ATP-dependent RNA helicase DDX1 (DDX1) in Canis lupus

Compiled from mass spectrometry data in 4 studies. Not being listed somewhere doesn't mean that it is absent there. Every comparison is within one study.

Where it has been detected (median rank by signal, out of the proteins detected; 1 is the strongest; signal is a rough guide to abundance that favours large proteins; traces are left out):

  SI-6 cells (Canis lupus familiaris with Influenza A virus) | rank 180 of 1300 (1 study)
  MDCK cells (Canis lupus familiaris with Influenza A virus) | rank 190 of 1300 (1 study)
  mammary tumor | rank 650 of 2000 (1 study)
  endothelial colony-forming cells | rank 1300 of 7200 (1 study)

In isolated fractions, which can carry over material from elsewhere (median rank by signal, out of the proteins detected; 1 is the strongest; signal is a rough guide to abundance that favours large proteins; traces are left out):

  duodenum, mucus | rank 860 of 3300 (1 study)
  jejunum, mucus | rank 930 of 3500 (1 study)